TGGT1_242070 – cAMP-dependent protein kinase regulatory subunit, Toxoplasma gondii

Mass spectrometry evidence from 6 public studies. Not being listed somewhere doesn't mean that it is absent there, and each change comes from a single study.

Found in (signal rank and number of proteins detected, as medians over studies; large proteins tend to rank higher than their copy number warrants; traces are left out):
• cultured cells | no. 160 of 2600 (1 study)
• tachyzoites | no. 230 of 4400 (3 studies, 170 to 240)

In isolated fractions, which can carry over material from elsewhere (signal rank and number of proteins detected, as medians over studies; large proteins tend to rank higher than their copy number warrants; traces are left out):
• tachyzoites, vesicle-depleted supernatant | no. 120 of 510 (1 study)
• tachyzoites, secreted proteins | no. 130 of 610 (1 study)

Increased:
• cultured human cells; Toxoplasma gondii infection vs uninfected: quantified only in infected (n=6)